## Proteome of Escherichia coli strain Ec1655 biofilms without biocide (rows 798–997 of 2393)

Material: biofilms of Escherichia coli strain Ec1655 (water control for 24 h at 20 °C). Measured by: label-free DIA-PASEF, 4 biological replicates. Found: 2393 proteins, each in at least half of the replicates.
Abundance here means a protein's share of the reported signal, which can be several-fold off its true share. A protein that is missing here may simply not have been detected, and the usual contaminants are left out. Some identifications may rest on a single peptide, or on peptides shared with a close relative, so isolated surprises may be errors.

rsmH Ribosomal RNA small subunit methyltransferase H [190 ppm]
cysH Phosphoadenosine 5'-phosphosulfate reductase [190 ppm]
ribD Riboflavin biosynthesis protein RibD [190 ppm]
ansA L-asparaginase 1 [190 ppm]
yejF Uncharacterized ABC transporter ATP-binding protein YejF [190 ppm]
prpD 2-methylcitrate dehydratase [190 ppm]
queF NADPH-dependent 7-cyano-7-deazaguanine reductase [190 ppm]
pepE Peptidase E [190 ppm]
ygeY Uncharacterized protein YgeY [190 ppm]
rsgA Small ribosomal subunit biogenesis GTPase RsgA [190 ppm]
prpB 2-methylisocitrate lyase [190 ppm]
nirB Nitrite reductase (NADH) large subunit [190 ppm]
uvrA UvrABC system protein A [190 ppm]
htpX Protease HtpX [190 ppm]
lptD LPS-assembly protein LptD [190 ppm]
glpB Anaerobic glycerol-3-phosphate dehydrogenase subunit B [190 ppm]
flgH Flagellar L-ring protein [190 ppm]
proA Gamma-glutamyl phosphate reductase [180 ppm]
plsB Glycerol-3-phosphate acyltransferase [180 ppm]
ddlB D-alanine--D-alanine ligase B [180 ppm]
tehB Tellurite methyltransferase [180 ppm]
add Adenosine deaminase [180 ppm]
hemY Protein HemY [180 ppm]
nagK N-acetyl-D-glucosamine kinase [180 ppm]
lsrF 3-hydroxy-5-phosphonooxypentane-2,4-dione thiolase [180 ppm]
speE Polyamine aminopropyltransferase [180 ppm]
thrC Threonine synthase [180 ppm]
ilvE Branched-chain-amino-acid aminotransferase [180 ppm]
ispU Ditrans,polycis-undecaprenyl-diphosphate synthase ((2E,6E)-farnesyl-diphosphate specific) [180 ppm]
era GTPase Era [180 ppm]
yqfB N(4)-acetylcytidine amidohydrolase [180 ppm]
yidA Sugar phosphatase YidA [180 ppm]
hisJ Histidine-binding periplasmic protein [180 ppm]
glgB 1,4-alpha-glucan branching enzyme GlgB [180 ppm]
cpdB 2',3'-cyclic-nucleotide 2'-phosphodiesterase/3'-nucleotidase [180 ppm]
udk Uridine kinase [180 ppm]
qmcA Protein QmcA [180 ppm]
yheO Uncharacterized protein YheO [180 ppm]
astB N-succinylarginine dihydrolase [170 ppm]
nagC DNA-binding transcriptional dual regulator NagC [170 ppm]
aroE Shikimate dehydrogenase (NADP(+)) [170 ppm]
nuoA NADH-quinone oxidoreductase subunit A [170 ppm]
lpoA Penicillin-binding protein activator LpoA [170 ppm]
ybiS Probable L,D-transpeptidase YbiS [170 ppm]
ydfG NADP-dependent 3-hydroxy acid dehydrogenase YdfG [170 ppm]
lsrB Autoinducer 2-binding protein LsrB [170 ppm]
ydbK Probable pyruvate-flavodoxin oxidoreductase [170 ppm]
ubiD 3-octaprenyl-4-hydroxybenzoate carboxy-lyase [170 ppm]
xthA Exodeoxyribonuclease III [170 ppm]
oppF Oligopeptide transport ATP-binding protein OppF [170 ppm]
dppB Dipeptide transport system permease protein DppB [170 ppm]
pepP Xaa-Pro aminopeptidase [170 ppm]
ygiB UPF0441 protein YgiB [170 ppm]
proC Pyrroline-5-carboxylate reductase [170 ppm]
trmJ tRNA (cytidine/uridine-2'-O-)-methyltransferase TrmJ [170 ppm]
bluR HTH-type transcriptional repressor BluR [170 ppm]
fmt Methionyl-tRNA formyltransferase [170 ppm]
yfeX Dye-decolorizing peroxidase YfeX [170 ppm]
proB Glutamate 5-kinase [170 ppm]
ppk Polyphosphate kinase [170 ppm]
azoR FMN-dependent NADH:quinone oxidoreductase [170 ppm]
yfbR 5'-deoxynucleotidase YfbR [170 ppm]
rlmL Ribosomal RNA large subunit methyltransferase K/L [170 ppm]
rpsQ Small ribosomal subunit protein uS17 [170 ppm]
fadI 3-ketoacyl-CoA thiolase FadI [160 ppm]
ecnB Entericidin B [160 ppm]
hyaB Hydrogenase-1 large chain [160 ppm]
aphA Class B acid phosphatase [160 ppm]
cysG Siroheme synthase [160 ppm]
chaB Putative cation transport regulator ChaB [160 ppm]
ptsP Phosphoenolpyruvate-dependent phosphotransferase system [160 ppm]
fabR HTH-type transcriptional repressor FabR [160 ppm]
frdC Fumarate reductase subunit C [160 ppm]
corA Magnesium transport protein CorA [160 ppm]
yagE Putative 2-dehydro-3-deoxy-D-gluconate aldolase YagE [160 ppm]
rapA RNA polymerase-associated protein RapA [160 ppm]
yqjK Uncharacterized protein YqjK [160 ppm]
lpxD UDP-3-O-(3-hydroxymyristoyl)glucosamine N-acyltransferase [160 ppm]
btuR Corrinoid adenosyltransferase [160 ppm]
trxB Thioredoxin reductase [160 ppm]
fadE Acyl-coenzyme A dehydrogenase [160 ppm]
yjdI Uncharacterized protein YjdI [160 ppm]
mlaA Intermembrane phospholipid transport system lipoprotein MlaA [160 ppm]
pqiB Intermembrane transport protein PqiB [160 ppm]
ltaE Low specificity L-threonine aldolase [160 ppm]
wecG UDP-N-acetyl-D-mannosaminuronic acid transferase [160 ppm]
cmoA Carboxy-S-adenosyl-L-methionine synthase [160 ppm]
hxpB Hexitol phosphatase B [150 ppm]
wbbK Putative glycosyltransferase WbbK [150 ppm]
dosP Oxygen sensor protein DosP [150 ppm]
ygfK Putative oxidoreductase YgfK [150 ppm]
pssA CDP-diacylglycerol--serine O-phosphatidyltransferase PssA [150 ppm]
putP Sodium/proline symporter [150 ppm]
ycgM Oxaloacetate tautomerase YcgM [150 ppm]
ydhQ Protein YdhQ [150 ppm]
oppD Oligopeptide transport ATP-binding protein OppD [150 ppm]
fdx 2Fe-2S ferredoxin [150 ppm]
ddpA Probable D,D-dipeptide-binding periplasmic protein DdpA [150 ppm]
tmaR Pole-localizer protein TmaR [150 ppm]
glnG DNA-binding transcriptional regulator NtrC [150 ppm]
minE Cell division topological specificity factor [150 ppm]
preT NAD-dependent dihydropyrimidine dehydrogenase subunit PreT [150 ppm]
nuoB NADH-quinone oxidoreductase subunit B [150 ppm]
hypB Hydrogenase maturation factor HypB [150 ppm]
atpE ATP synthase subunit c [150 ppm, seen in 3 of 4]
rcnB Nickel/cobalt homeostasis protein RcnB [150 ppm]
rsmA Ribosomal RNA small subunit methyltransferase A [150 ppm]
rluC Ribosomal large subunit pseudouridine synthase C [150 ppm]
modA Molybdate-binding protein ModA [150 ppm]
oppB Oligopeptide transport system permease protein OppB [150 ppm]
hisD Histidinol dehydrogenase [150 ppm]
mipA MltA-interacting protein [150 ppm]
yaiL Uncharacterized protein YaiL [150 ppm]
yedP Mannosyl-3-phosphoglycerate phosphatase [150 ppm]
hdeD Protein HdeD [150 ppm]
acrB Multidrug efflux pump subunit AcrB [150 ppm]
fliD Flagellar hook-associated protein 2 [150 ppm]
lpxM Lipid A biosynthesis myristoyltransferase [150 ppm]
ribC Riboflavin synthase [150 ppm]
rlmG Ribosomal RNA large subunit methyltransferase G [150 ppm]
gshA Glutamate--cysteine ligase [140 ppm]
folP Dihydropteroate synthase [140 ppm]
yjaG Uncharacterized protein YjaG [140 ppm]
orn Oligoribonuclease [140 ppm]
mnmE tRNA modification GTPase MnmE [140 ppm]
fabY Probable acyltransferase FabY [140 ppm]
coaA Pantothenate kinase [140 ppm]
znuA High-affinity zinc uptake system protein ZnuA [140 ppm]
ydeI Uncharacterized protein YdeI [140 ppm]
aroH Phospho-2-dehydro-3-deoxyheptonate aldolase, Trp-sensitive [140 ppm]
nadC Nicotinate-nucleotide pyrophosphorylase [carboxylating] [140 ppm]
ptsH Phosphocarrier protein HPr [140 ppm]
rlmJ Ribosomal RNA large subunit methyltransferase J [140 ppm]
cpoB Cell division coordinator CpoB [140 ppm]
yfcG Disulfide-bond oxidoreductase YfcG [140 ppm]
astE Succinylglutamate desuccinylase [140 ppm]
lptB Lipopolysaccharide export system ATP-binding protein LptB [140 ppm]
ppsR Phosphoenolpyruvate synthase regulatory protein [140 ppm]
mrcB Penicillin-binding protein 1B [140 ppm]
ivy Inhibitor of vertebrate lysozyme [140 ppm]
trhP tRNA hydroxylation protein P [140 ppm]
uxuB D-mannonate oxidoreductase [140 ppm]
hemC Porphobilinogen deaminase [140 ppm]
selA L-seryl-tRNA(Sec) selenium transferase [140 ppm]
ppnN Pyrimidine/purine nucleotide 5'-monophosphate nucleosidase [140 ppm]
hsdM Type I restriction enzyme EcoKI methylase subunit [140 ppm]
loiP Metalloprotease LoiP [140 ppm]
hyaA Hydrogenase-1 small chain [140 ppm]
tgt Queuine tRNA-ribosyltransferase [140 ppm]
mfd Transcription-repair-coupling factor [140 ppm]
pncA Nicotinamidase [140 ppm]
panD Aspartate 1-decarboxylase [140 ppm]
lldD L-lactate dehydrogenase [140 ppm]
csgA Major curlin subunit [140 ppm]
hscA Chaperone protein HscA [140 ppm]
yiiS UPF0381 protein YiiS [140 ppm]
queD 6-carboxy-5,6,7,8-tetrahydropterin synthase [140 ppm]
dapF Diaminopimelate epimerase [140 ppm]
aroA 3-phosphoshikimate 1-carboxyvinyltransferase [140 ppm]
mukB Chromosome partition protein MukB [140 ppm]
yfgM Ancillary SecYEG translocon subunit [130 ppm]
sthA Soluble pyridine nucleotide transhydrogenase [130 ppm]
murA UDP-N-acetylglucosamine 1-carboxyvinyltransferase [130 ppm]
tsr Methyl-accepting chemotaxis protein I [130 ppm]
ftsA Cell division protein FtsA [130 ppm]
yhbW Luciferase-like monooxygenase [130 ppm]
ybdK Putative glutamate--cysteine ligase 2 [130 ppm]
hisI Histidine biosynthesis bifunctional protein HisIE [130 ppm]
thrA Bifunctional aspartokinase/homoserine dehydrogenase 1 [130 ppm]
ssnA Putative aminohydrolase SsnA [130 ppm]
dxs 1-deoxy-D-xylulose-5-phosphate synthase [130 ppm]
serB Phosphoserine phosphatase [130 ppm]
dsbB Disulfide bond formation protein B [130 ppm]
yhfA Protein YhfA [130 ppm]
ispA Farnesyl diphosphate synthase [130 ppm]
cysB HTH-type transcriptional regulator CysB [130 ppm]
amn AMP nucleosidase [130 ppm]
rimM Ribosome maturation factor RimM [130 ppm]
sixA Phosphohistidine phosphatase SixA [130 ppm]
tolQ Tol-Pal system protein TolQ [130 ppm]
tolR Tol-Pal system protein TolR [130 ppm]
rcsD Phosphotransferase RcsD [130 ppm]
yjiA Zinc chaperone YjiA [130 ppm]
wzzE ECA polysaccharide chain length modulation protein [130 ppm]
fliM Flagellar motor switch protein FliM [130 ppm]
prkB Probable phosphoribulokinase [130 ppm]
fdoG Formate dehydrogenase-O major subunit [130 ppm]
tatA Sec-independent protein translocase protein TatA [130 ppm]
rnpA Ribonuclease P protein component [130 ppm]
yhhW Quercetin 2,3-dioxygenase [130 ppm]
mdoD Glucans biosynthesis protein D [120 ppm]
uxaC Uronate isomerase [120 ppm]
lsrG (4S)-4-hydroxy-5-phosphonooxypentane-2,3-dione isomerase [120 ppm]
yacC Uncharacterized protein YacC [120 ppm]
rbsK Ribokinase [120 ppm]
dksA RNA polymerase-binding transcription factor DksA [120 ppm]
erfK Probable L,D-transpeptidase ErfK/SrfK [120 ppm]
narL Nitrate/nitrite response regulator protein NarL [120 ppm]
emrA Multidrug export protein EmrA [120 ppm]
rimL Ribosomal-protein-serine acetyltransferase [120 ppm]